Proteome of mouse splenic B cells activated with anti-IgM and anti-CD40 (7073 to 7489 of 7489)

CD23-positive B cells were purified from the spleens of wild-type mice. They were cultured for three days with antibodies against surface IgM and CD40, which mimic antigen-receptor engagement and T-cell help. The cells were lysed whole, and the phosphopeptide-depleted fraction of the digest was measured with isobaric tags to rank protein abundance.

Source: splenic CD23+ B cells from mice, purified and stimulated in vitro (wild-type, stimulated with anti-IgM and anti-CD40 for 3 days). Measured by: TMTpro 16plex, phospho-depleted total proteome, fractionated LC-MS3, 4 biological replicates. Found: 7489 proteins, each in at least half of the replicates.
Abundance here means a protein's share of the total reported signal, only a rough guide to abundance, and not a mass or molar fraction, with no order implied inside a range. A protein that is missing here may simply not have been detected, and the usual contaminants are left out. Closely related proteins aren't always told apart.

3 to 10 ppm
gene,accession,description
1110065P20Rik,V9GXF1,RIKEN cDNA 1110065P20 gene
2410002F23Rik,Q9CWW9,2410002F23Rik protein
A0A0A0UCD5,A0A0A0UCD5,Envelope protein
Abcb1a,Q3UMH0,Uncharacterized protein
Abcc5,Q9R1X5,ATP-binding cassette sub-family C member 5
Agrn,A2ASQ1,Agrin
Aicda,Q9WVE0,Single-stranded DNA cytosine deaminase
Aifm2,Q8BUE4,Ferroptosis suppressor protein 1
Aktip,Q05BP5,Aktip protein
Aldoart1,Q9CPQ9,Fructose-bisphosphate aldolase
Alkbh6,Q8K2U2,Probable RNA/DNA demethylase ALKBH6
Ammecr1,Q9JHT5,Nuclear protein AMMECR1
Antkmt,Q501J2,Adenine nucleotide translocase lysine N-methyltransferase
Ap5s1,A2ANC6,AP-5 complex subunit sigma-1
Aplp2,Q7TT34,Amyloid beta (A4)-like protein 2
Apobec1,A0A0N4SVL6,C->U-editing enzyme APOBEC-1
Apobr,Q8VBT6,Apolipoprotein B receptor
Arhgap31,A6X8Z5,Rho GTPase-activating protein 31
ARHGAP6,A0A2X0U4H9,ARHGAP6
Arl13b,Q640N2,ADP-ribosylation factor-like protein 13B
Arl6ip4,Q9JM93,ADP-ribosylation factor-like protein 6-interacting protein 4
Armc5,Q5EBP3,Armadillo repeat-containing protein 5
Armcx2,Q8BTE9,Arm_2 domain-containing protein
Aste1,Q8BIR2,Single-strand DNA endonuclease ASTE1
Asxl1,Q24JP2,Additional sex combs-like 1 protein
Atp5pf,P97450,"ATP synthase peripheral stalk subunit F6, mitochondrial"
Atraid,F6RYG0,All-trans retinoic acid-induced differentiation factor
Atxn7l1,D3Z7I2,Ataxin-7-like protein 1
Azi2,F7A092,5-azacytidine-induced protein 2
B3gnt8,Q8R3I9,"UDP-GlcNAc:betaGal beta-1,3-N-acetylglucosaminyltransferase 8"
B4galt3,Q3U260,Uncharacterized protein
Bach1,Q3US24,Uncharacterized protein
Bcl7b,Q921K9,B-cell CLL/lymphoma 7 protein family member B
Bcr,Q6PAJ1,Breakpoint cluster region protein
Bmf,Q91ZE9,Bcl-2-modifying factor
Bnip3l,Q3TEW0,Uncharacterized protein
Bod1,Q08EE0,2310022M17Rik protein
Bora,Q8BS90,Protein aurora borealis
Bspry,Q80YW5,B box and SPRY domain-containing protein
Camk1,Q3TDH8,Protein kinase domain-containing protein
Cars,Q3U716,Cysteinyl-tRNA synthetase
Castor1,Q9CWQ8,Cytosolic arginine sensor for mTORC1 subunit 1
Cbfa2t2,O70374,Protein CBFA2T2
Ccdc28a,Q8CEI3,Coiled-coil domain-containing 28A
Ccsap,Q8QZT2,"Centriole, cilia and spindle-associated protein"
Cd274,Q3U472,Programmed cell death 1 ligand 1
Cdkn2d,A0A1L1SRJ2,Cyclin-dependent kinase 4 inhibitor D
Cebpg,P53568,CCAAT/enhancer-binding protein gamma
Cemip2,Q5FWI3,Cell surface hyaluronidase
Cenpw,A0A1L1SQB9,Centromere protein W
Cenpx,A2AC07,Centromere protein X
Cep85,A2A9K3,Centrosomal protein of 85 kDa
Cept1,Q8BGS7,Choline/ethanolaminephosphotransferase 1
Cgrrf1,Q8BMJ7,Cell growth regulator with RING finger domain protein 1
Chchd5,Q52KC5,Coiled-coil-helix-coiled-coil-helix domain containing 5
Cited2,O35740,Cbp/p300-interacting transactivator 2
Clcn4,A0A1B0GT29,Chloride channel protein
Clk2,E9Q5Y1,Dual-specificity protein kinase CLK2
Cltc,Q8K2I5,Cltc protein
Cox20,Q9D7J4,"Cytochrome c oxidase assembly protein COX20, mitochondrial"
Cpd,O89001,Carboxypeptidase D
Crebrf,Q8CDG5,CREB3 regulatory factor
Creld1,Q91XD7,Protein disulfide isomerase Creld1
Crisp3,Q03402,Cysteine-rich secretory protein 3
Crybg1,A0A0G2JG52,Crystallin beta-gamma domain-containing 1
Cspp1,B2RX88,Centrosome and spindle pole associated protein 1
Cyp4v3,Q3UC74,Cytochrome P450 4V2
Dap,A0A087WR57,Death-associated protein 1
Dcaf10,A2AKB9,DDB1- and CUL4-associated factor 10
Dcaf15,Q6PFH3,DDB1- and CUL4-associated factor 15
Dcaf17,Z4YK64,DDB1- and CUL4-associated factor 17
Dclk2,A0A0A6YWI6,Serine/threonine-protein kinase DCLK2
Dctn6,Q9WUB4,Dynactin subunit 6
Derl2,Q8BNI4,Derlin-2
Dgat1,Q9Z2A7,Diacylglycerol O-acyltransferase 1
Dgkq,Q6P5E8,Diacylglycerol kinase theta
Dipk1a,Q9D6I7,Divergent protein kinase domain 1A
Dnah9,B1AR51,"Dynein, axonemal, heavy chain 9"
Dusp28,Q8BTR5,Dual specificity phosphatase 28
Dusp7,Q91Z46,Dual specificity protein phosphatase 7
Dync2i1,Q8C761,Cytoplasmic dynein 2 intermediate chain 1
Dync2i2,Q5U4F6,Cytoplasmic dynein 2 intermediate chain 2
Eaf2,Q91ZD6,ELL-associated factor 2
Emb,Q3UFK0,Uncharacterized protein
Enox2,Q8R0Z2,Ecto-NOX disulfide-thiol exchanger 2
Erf,P70459,ETS domain-containing transcription factor ERF
Ext2,P70428,Exostosin-2
Faap20,F6QQ55,Fanconi anemia core complex-associated protein 20
Fam151b,D3YUE4,Protein FAM151B
Fam168a,Q68FE1,"Family with sequence similarity 168, member A"
Fam204a,Q6P7X3,D19Ertd737e protein
Fbln1,B2CQD6,Fibulin-1
Fbxl14,Q8BID8,F-box/LRR-repeat protein 14
Fbxo21,Q8VDH1,F-box only protein 21
Fbxo33,Q8VE08,F-box only protein 33
Fbxw8,Q8BIA4,F-box/WD repeat-containing protein 8
Fcer1g,P20491,High affinity immunoglobulin epsilon receptor subunit gamma
Firrm,Q3TQQ9,FIGNL1-interacting regulator of recombination and mitosis
Fundc1,Q9DB70,FUN14 domain-containing protein 1
Fv1,P70213,Friend virus susceptibility protein 1
Fxn,Q6PDS4,Frataxin intermediate form
Galnt4,O08832,Polypeptide N-acetylgalactosaminyltransferase 4
Gch1,Q3UC70,GTP cyclohydrolase 1
Gda,A0A494B982,Guanine deaminase
Gdpd1,Q9CRY7,Lysophospholipase D GDPD1
Ggt1,Q60928,Glutathione hydrolase 1 proenzyme
Gm50364,D6RI20,Immediate early response 3-interacting protein 1
Gmpr,Q9DCZ1,GMP reductase 1
Gng12,A0A0N4SW28,Guanine nucleotide-binding protein subunit gamma
Gorab,Q8BRM2,RAB6-interacting golgin
Gpatch2,Q7TQC7,G patch domain-containing protein 2
Gzf1,Q4VBD9,GDNF-inducible zinc finger protein 1
H2-DMb1,Q31631,MHC class II antigen
Higd1a,A0A1L1ST61,"HIG1 domain family member 1A, mitochondrial"
Hkdc1,Q91W97,Hexokinase HKDC1
I6L991,I6L991,Ig-like domain-containing protein
Idua,Q3TDU4,Uncharacterized protein
Il1rn,Q3TBV5,Interleukin-1
Il21r,Q3TAI3,Uncharacterized protein
Ing5,Q9D8Y8,Inhibitor of growth protein 5
Ints6l,Q8BND4,Integrator complex subunit 6-like
Itgb7,P26011,Integrin beta-7
Katnal1,Q8K0T4,Katanin p60 ATPase-containing subunit A-like 1
Kbtbd11,Q8BNW9,Kelch repeat and BTB domain-containing protein 11
Kbtbd7,Q501K2,Kelch repeat and BTB (POZ) domain containing 7
Kcna3,P16390,Potassium voltage-gated channel subfamily A member 3
Kdelr1,Q99JH8,ER lumen protein-retaining receptor 1
Kdm6b,Q5NCY0,Lysine-specific demethylase 6B
Klhl26,Q8BGY4,Kelch-like protein 26
Lamc1,F8VQJ3,Laminin subunit gamma-1
Lcmt2,A2ARU0,tRNA wybutosine-synthesizing protein 4
Lnx2,Q91XL2,Ligand of Numb protein X 2
Lpcat4,Q6NVG1,Lysophospholipid acyltransferase LPCAT4
Lrrc1,Q80VQ1,Leucine-rich repeat-containing protein 1
Lrrc25,B9EHD0,Leucine rich repeat containing 25
Lrrc8a,Q80WG5,Volume-regulated anion channel subunit LRRC8A
Ltb,P41155,Lymphotoxin-beta
Luzp1,Q8R4U7,Leucine zipper protein 1
Magi3,G5E8T6,Membrane-associated guanylate kinase inverted 3
Mblac2,Q8BL86,Acyl-coenzyme A thioesterase MBLAC2
Mbp,P04370,Myelin basic protein
Mcm10,Q0VBD2,Protein MCM10 homolog
Mfsd5,Q921Y4,Molybdate-anion transporter
Mical2,Q8BML1,[F-actin]-monooxygenase MICAL2
Mief1,B2RPW2,"Smith-Magenis syndrome chromosome region, candidate 7-like (Human)"
Miga1,Q4QQM5,Mitoguardin 1
mKIAA0032,Q80U90,MKIAA0032 protein
Mlf2,Q3URS8,Uncharacterized protein
Mpv17l2,Q8VIK2,Mpv17-like protein 2
Mrtfa,Q8K4J6,Myocardin-related transcription factor A
Ms4a6b,Q99N09,Membrane-spanning 4-domains subfamily A member 6B
Msi1,Q61474,RNA-binding protein Musashi homolog 1
Msl2,Q69ZF8,E3 ubiquitin-protein ligase MSL2
Mxd4,Q60948,Max dimerization protein 4
Myl6b,Q8CI43,Myosin light chain 6B
Myo6,E9Q175,Unconventional myosin-6
Myo7a,P97479,Unconventional myosin-VIIa
Ncoa4,Q5U4H9,Nuclear receptor coactivator 4
Ndfip2,M0QWK1,NEDD4 family-interacting protein 2
Ndufb6,A2AP31,Complex I-B17
Nid1,P10493,Nidogen-1
Nprl2,Q9WUE4,GATOR1 complex protein NPRL2
Nr2c2ap,Q3TV70,Nuclear receptor 2C2-associated protein
Nrif1,Q923B3,Neurotrophin receptor-interacting factor 1
Nudt4,Q4FJR0,Nudt4 protein
Oas1g,Q8VEH7,2'-5' oligoadenylate synthase
Oxnad1,Q8VE38,Oxidoreductase NAD-binding domain-containing protein 1
P01660,P01660,Ig kappa chain V-III region PC 3741/TEPC 111
Pagr1a,Q99L02,PAXIP1-associated glutamate-rich protein 1A
Pcbd1,P61458,Pterin-4-alpha-carbinolamine dehydratase
Pdss1,Q33DR2,All trans-polyprenyl-diphosphate synthase PDSS1
Pear1,Q8VIK5,Platelet endothelial aggregation receptor 1
Pex10,B1AUE5,Peroxisome biogenesis factor 10
Pex2,Q91YZ5,Peroxin-2
Pex26,Q8BGI5,Peroxisome assembly protein 26
Phf7,Q9DAG9,E3 ubiquitin-protein ligase PHF7
Pibf1,E9Q6K3,Progesterone immunomodulatory-binding factor 1
Pigu,Q3TAA8,Phosphatidylinositol glycan anchor biosynthesis class U protein
Pigw,B7ZN11,Phosphatidylinositol-glycan biosynthesis class W protein
Plcl1,Q3USB7,Inactive phospholipase C-like protein 1
Pomk,Q3TUA9,Protein O-mannose kinase
Ppip5k1,A2ARP1,Inositol hexakisphosphate and diphosphoinositol-pentakisphosphate kinase 1
Ppp1r37,Q8BKR5,Protein phosphatase 1 regulatory subunit 37
Prdm15,E9Q8T2,PR domain zinc finger protein 15
Primpol,Q6P1E7,DNA-directed primase/polymerase protein
Prodh,Q9WU79,"Proline dehydrogenase 1, mitochondrial"
Ptdss2,Q9Z1X2,Phosphatidylserine synthase 2
Pwwp2a,Z4YKW0,PWWP domain-containing protein 2A
Q3V1Z1,Q3V1Z1,CUB domain-containing protein
Q6YIY0,Q6YIY0,Gag protein
Q7TS98,Q7TS98,Anti-colorectal carcinoma light chain
Q8CEX1,Q8CEX1,CHCH domain-containing protein
Q8K1F0,Q8K1F0,Anti-VIPase light chain variable region
Rab32,Q3TW01,Ras-related protein Rab
Rab39,Q0PD15,small monomeric GTPase
Rab3d,Q543Q4,Ras-related protein Rab-3
Rabggtb,Q3TVF4,Geranylgeranyl transferase type-2 subunit beta
Rassf6,Q80UQ2,Ras association domain-containing protein 6
Rbm38,Q62176,RNA-binding protein 38
Rgl2,Q61193,Ral guanine nucleotide dissociation stimulator-like 2
Rgn,Q64374,Regucalcin
Rhoh,Q504M6,"Ras homolog gene family, member H"
Rnf146,Q9CZW6,E3 ubiquitin-protein ligase RNF146
Rnf169,E9Q7F2,E3 ubiquitin-protein ligase RNF169
S100a13,P97352,Protein S100-A13
Scd2,P13011,Stearoyl-CoA desaturase 2
scFv,Q7TQM2,ScFv 6H8 protein
Sdf2,Q9DCT5,Stromal cell-derived factor 2
Sec22a,B2RSR2,SEC22 vesicle trafficking protein homologe A (S. cerevisiae)
Sec61a2,Q9JLR1,Protein transport protein Sec61 subunit alpha isoform 2
Selplg,Q3U0F1,Uncharacterized protein
Serf2,P84102,Small EDRK-rich factor 2
Sergef,Q80YD6,Secretion-regulating guanine nucleotide exchange factor
Serinc1,A9CLV6,Axotomy induced glycoprotein 2
Serpinf1,P97298,Pigment epithelium-derived factor
Sfi1,Q3UZY0,Protein SFI1 homolog
Simc1,E9Q6E9,SUMO-interacting motif-containing protein 1
Slc19a1,Q542F3,Reduced folate transporter
Slc25a40,Q8BGP6,Mitochondrial glutathione transporter SLC25A40
Slc25a46,Q9CQS4,Mitochondrial outer membrane protein SLC25A46
Slc35f6,A0A0G2JEG3,Solute carrier family 35 member F6
Slc38a7,A0A1D5RLX9,Putative sodium-coupled neutral amino acid transporter 7
Slc39a11,Q8BWY7,Zinc transporter ZIP11
Slc6a6,O35316,Sodium- and chloride-dependent taurine transporter
Slc7a3,Q3TMH5,AA_permease_C domain-containing protein
Slco4a1,Q8K078,Solute carrier organic anion transporter family member 4A1
Slfn8,Q8R3R7,Slfn8 protein
Smim26,Q3V460,"Gene model 561, (NCBI)"
Snapc3,Q9D2C9,snRNA-activating protein complex subunit 3
Snx10,Q3U6V6,PX domain-containing protein
Snx13,E9QNG6,Sorting nexin-13
Spidr,Q8BGX7,DNA repair-scaffolding protein
Stard3,Q544C3,START domain-containing protein 3
Stard3nl,Q9DCI3,STARD3 N-terminal-like protein
Stx2,Q3TN38,t-SNARE coiled-coil homology domain-containing protein
Swi5,A0A0A0MQ99,DNA repair protein SWI5 homolog
Tbc1d20,Q3TFW3,Rab-GAP TBC domain-containing protein
Tcaim,G3X983,"T cell activation inhibitor, mitochondrial"
Tdrd7,Q8K1H1,Tudor domain-containing protein 7
Tesl1,Q3V085,Testin
Tgfbi,Q3UXJ2,Transforming growth factor-beta-induced protein ig-h3
Ticam1,Q80UF7,TIR domain-containing adapter molecule 1
Tigd2,Q0VBL1,Tigger transposable element-derived protein 2
Tmed1,Q3V009,Transmembrane emp24 domain-containing protein 1
Tmem115,Q3U4J6,Uncharacterized protein
Tmem160,Q9D938,Transmembrane protein 160
Tmem38b,Q9DAV9,Trimeric intracellular cation channel type B
Tmem9,Q9CR23,Proton-transporting V-type ATPase complex assembly regulator TMEM9
Tmppe,D3Z286,Transmembrane protein with metallophosphoesterase domain
Tmsb4x,P20065,Thymosin beta-4
Tnk2,A0A0R4J1L0,Non-specific protein-tyrosine kinase
Togaram1,Q6A070,TOG array regulator of axonemal microtubules protein 1
Traf3ip1,A0A087WQD8,TRAF3-interacting protein 1
Trim12a,A0A0R4J1B5,Tripartite motif-containing protein 12A
Trim44,F7B7X2,Tripartite motif-containing protein 44
Trmt2b,S4R2E5,tRNA (uracil(54)-C(5))-methyltransferase homolog
Tsc22d2,E9Q7M2,TSC22 domain family protein 2
Tuba8,Q9JJZ2,Tubulin alpha-8 chain
Tubal3,Q3UX10,Tubulin alpha chain-like 3
Ube2e3,P52483,Ubiquitin-conjugating enzyme E2 E3
Ube2l6,Q4FJY2,Ube2l6 protein
V9GZG5,V9GZG5,Palmitoyltransferase GLUL
Vamp5,Q5M9K2,Vesicle-associated membrane protein 5
Wdr25,E9Q349,WD repeat-containing protein 25
Wwc2,Q6NXJ0,Protein WWC2
X5J4C6,X5J4C6,IgM heavy chain VDJ region
X5J4T2,X5J4T2,IgG1 heavy chain VDJ region
Xpr1,E2J868,Xenotropic and polytropic retrovirus receptor 1
Xylb,Q3TMS3,FGGY_C domain-containing protein
Yod1,A4FTZ0,Ubiquitin thioesterase OTU1
Zc3h3,Q3UUL4,Uncharacterized protein
Zcrb1,Q9CZ96,Zinc finger CCHC-type and RNA-binding motif-containing protein 1
Zdhhc17,Q80TN5,Palmitoyltransferase ZDHHC17
Zfand2b,A0A087WPF5,AN1-type zinc finger protein 2B
Zfp212,Q922Y8,Zinc finger protein 212
Zfp266,E9Q2S7,Zinc finger protein 266
Zfp275,Q9JJR1,Zinc finger protein 275
Zfp276,B2RRU2,Zinc finger protein (C2H2 type) 276
Zfp319,Q80TE5,MKIAA1388 protein
Zfp512b,B7ZCR6,Zinc finger protein 512B
Zfp64,A2AQR4,Zinc finger protein 64
Zfp947,Q8BIQ6,"Predicted gene, EG210853"
Zmat3,B9EI21,Zinc finger matrin type 3
Znf410,Q8BKX7,Zinc finger protein 410
Zup1,Q3T9Z9,Zinc finger-containing ubiquitin peptidase 1

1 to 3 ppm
symbol,accession,name
A0A0D5ZY64,A0A0D5ZY64,IgE L chain kappa
A0A2S0DFH2,A0A2S0DFH2,Anti-HIV fusion peptide monocolonal anitbody light chain vFP7.03
Abca2,A2AJ26,ATP-binding cassette sub-family A member 2
Abcd4,O89016,Lysosomal cobalamin transporter ABCD4
Abtb1,A0A0R4J0A1,Ankyrin repeat and BTB/POZ domain-containing protein 1
Acad12,D3Z7X0,"Acyl-Coenzyme A dehydrogenase family, member 12"
Acap3,Q6NXL5,"ArfGAP with coiled-coil, ankyrin repeat and PH domains 3"
Acp5,Q05117,Tartrate-resistant acid phosphatase type 5
Aldh1l2,D3Z6B9,Formyltetrahydrofolate dehydrogenase
Aldh5a1,Q8BWF0,"Succinate-semialdehyde dehydrogenase, mitochondrial"
Ankrd54,Q91WK7,Ankyrin repeat domain-containing protein 54
Aph1a,Q3U886,Uncharacterized protein
Atf6b,G3UX19,Cyclic AMP-dependent transcription factor ATF-6 beta
Atn1,O35126,Atrophin-1
Atp5mk,Q78IK2,"ATP synthase F(0) complex subunit k, mitochondrial"
Atxn1l,P0C7T6,Ataxin-1-like
Bad,Q61337,Bcl2-associated agonist of cell death
Bbc3,Q99ML1,Bcl-2-binding component 3
Bri3bp,Q8BXV2,BRI3-binding protein
Brpf3,A0A3B2WD05,Bromodomain and PHD finger-containing protein 3
Ccp110,Q7TSH4,Centriolar coiled-coil protein of 110 kDa
Cd80,Q3U4B5,Cd80 protein
Ceacam1,P31809,Cell adhesion molecule CEACAM1
Cep290,Q6A078,Centrosomal protein of 290 kDa
Cep76,Q0VEJ0,Centrosomal protein of 76 kDa
Chka,O54804,Choline kinase alpha
Chml,Q9QZD5,Rab proteins geranylgeranyltransferase component A 2
Chpf,Q6IQX7,Chondroitin sulfate synthase 2
Cox16,Q9CR63,"Cytochrome c oxidase assembly protein COX16 homolog, mitochondrial"
Ctdnep1,Q3TP92,CTD nuclear envelope phosphatase 1
Dctd,G3X908,Deoxycytidylate deaminase
Derl3,A0A1W2P7B5,Derlin
Dgcr6,Q80ZS8,Dgcr6 protein
Dhrsx,Q8VBZ0,Polyprenol dehydrogenase
Dvl3,E9Q967,Segment polarity protein dishevelled homolog DVL-3
E2f1,Q571G3,MKIAA4009 protein
Edem1,Q6ZQG3,"alpha-1,2-Mannosidase"
Eif4a3l1,E9PV04,RNA helicase
Elof1,Q545S6,Transcription elongation factor 1 homolog
Entpd6,Q3U0P5,Ectonucleoside triphosphate diphosphohydrolase 6
Etaa1,Q5SVT3,Ewing's tumor-associated antigen 1 homolog
Fam53c,Q8BXQ8,Protein FAM53C
Fbxw5,Q9QXW2,F-box/WD repeat-containing protein 5
Gbp6,A0A0G2JDV3,Guanylate-binding protein 6
Get1,Q8K0D7,Guided entry of tail-anchored proteins factor 1
Gm6498,Q8BJ40,Gp_dh_N domain-containing protein
Gnb1l,Q3TM20,Guanine nucleotide-binding protein subunit beta-like protein 1
Gpsm3,Q3U1Z5,G-protein-signaling modulator 3
Gstm4,Q8R5I6,Glutathione S-transferase Mu 4
Gstt1,Q64471,Glutathione S-transferase theta-1
H2ac15,Q8CGP7,Histone H2A type 1-K
Ier5,Q3UJ54,Uncharacterized protein
Ipp,P28575,Actin-binding protein IPP
Kifc1,Q9QWT9,Kinesin-like protein KIFC1
Llgl2,Q3TJ91,LLGL scribble cell polarity complex component 2
Lsm10,A8Y5G9,U7 snRNA-associated Sm-like protein LSm10
Maml1,F6UY95,Mastermind-like protein 1
Mapkapk5,O54992,MAP kinase-activated protein kinase 5
Marchf5,A2RTC8,Membrane-associated ring finger (C3HC4) 5
Mbnl2,Q8C181,Muscleblind-like protein 2
Mctp2,Q5RJH2,Multiple C2 and transmembrane domain-containing protein 2
Mettl5,Q8K1A0,rRNA N(6)-adenosine-methyltransferase METTL5
Mex3d,D3YTR3,RNA-binding protein MEX3D
Mfap3,Q922T2,Microfibril-associated glycoprotein 3
Mrnip,Q9D1F5,MRN complex-interacting protein
Mt2,P02798,Metallothionein-2
Myadm,A0A0N4SW94,Myeloid-associated differentiation marker
Naa80,Q9R123,N-alpha-acetyltransferase 80
Nabp1,Q8BGW5,SOSS complex subunit B2
Nck2,O55033,Cytoplasmic protein NCK2
Ndfip1,A0A494BAA4,NEDD4 family-interacting protein 1
Nlrx1,Q3TL44,NLR family member X1
Nqo2,Q9CVF5,Flavodoxin_2 domain-containing protein
P01631,P01631,Ig kappa chain V-II region 26-10
Parp8,F8WIK2,Poly [ADP-ribose] polymerase
Pi4k2b,Q8CBQ5,Phosphatidylinositol 4-kinase type 2-beta
Pim2,Q62070,Serine/threonine-protein kinase pim-2
Pja2,Q80U04,E3 ubiquitin-protein ligase Praja-2
Pls1,Q3V0K9,Plastin-1
Poli,G8DM24,DNA polymerase iota
Polr2k,Q8BFX0,"DNA-directed RNA polymerases I, II, and III subunit RPABC4"
Ptpn21,Q4KML9,Tyrosine-protein phosphatase non-receptor type
Q9D7E4,Q9D7E4,UPF0449 protein C19orf25 homolog
Rab3b,Q9CZT8,Ras-related protein Rab-3B
Rassf7,A0A1B0GRE0,Ras association domain-containing protein 7
Rcor2,Q8C796,REST corepressor 2
Reep4,Q8K072,Receptor expression-enhancing protein 4
Rnf185,Q91YT2,E3 ubiquitin-protein ligase RNF185
Rnf6,F6VG71,E3 ubiquitin-protein ligase RNF6
Rnf7,Q9WTZ1,RING-box protein 2
Rsc1a1,Q9ER99,Regulatory solute carrier protein family 1 member 1
Scimp,Q3UU41,SLP adapter and CSK-interacting membrane protein
Sft2d3,Q9CSV6,Vesicle transport protein SFT2C
Sh2b3,O09039,SH2B adapter protein 3
Sla,Q4FJX0,Sla protein
Slc16a10,Q3U9N9,Monocarboxylate transporter 10
Slc37a1,Q8R070,Glucose-6-phosphate exchanger SLC37A1
Slc43a1,Q8BSM7,Large neutral amino acids transporter small subunit 3
Slx1b,Q8BX32,Structure-specific endonuclease subunit SLX1
Smad3,Q8BUN5,Mothers against decapentaplegic homolog 3
Smurf2,A2A5Z6,E3 ubiquitin-protein ligase SMURF2
St7,Q99M95,ST7 protein form1 splice variant b
Steap4,Q923B6,Metalloreductase STEAP4
Swsap1,Q8VCI7,ATPase SWSAP1
Taf1a,B9EHT7,Taf1a protein
Tecpr2,Q3UH45,Tectonin beta-propeller repeat-containing 2
Tepsin,B1AXJ1,AP-4 complex accessory subunit Tepsin
Tha1,Q9DBC9,Threonine aldolase 1
Thbs3,E9PWF0,Thrombospondin-3
Timm10b,Q9WV96,Mitochondrial import inner membrane translocase subunit Tim10 B
Tmem219,G5E8V1,Insulin-like growth factor-binding protein 3 receptor
Tmem259,Q8CIV2,Membralin
Tnfrsf14,Q8VC17,Tnfrsf14 protein
Trak2,Q8BZ57,Uncharacterized protein
Tspo,P50637,Translocator protein
Tubb1,A2AQ07,Tubulin beta-1 chain
Ube2j2,B1ASK8,Ubiquitin-conjugating enzyme E2 J2
Usp20,Q8C6M1,Ubiquitin carboxyl-terminal hydrolase 20
Usp42,B2RQC2,Ubiquitin carboxyl-terminal hydrolase 42
Vamp3,P63024,Vesicle-associated membrane protein 3
Wdr41,Q3UDP0,WD repeat-containing protein 41
X5J4F0,X5J4F0,IgM heavy chain VDJ region
Zbtb10,E9Q8X5,Zinc finger and BTB domain-containing 10
Zfp141,G3UY09,Zinc finger protein 141
Zfp189,Q8BKP2,Zinc finger protein 189
Zfp53,Q9Z117,KRAB-containing zinc-finger protein KRAZ1
Zfp953,B9EIY4,E130120F12Rik protein
Zxdc,Q8C8V1,Zinc finger protein ZXDC

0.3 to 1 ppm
symbol,accession,description
Ca5b,Q9QZA0,"Carbonic anhydrase 5B, mitochondrial"
Ddit3,D3YX14,C/EBP zeta
Myl9,Q9CQ19,Myosin regulatory light polypeptide 9
Vsir,Q9D659,V-type immunoglobulin domain-containing suppressor of T-cell activation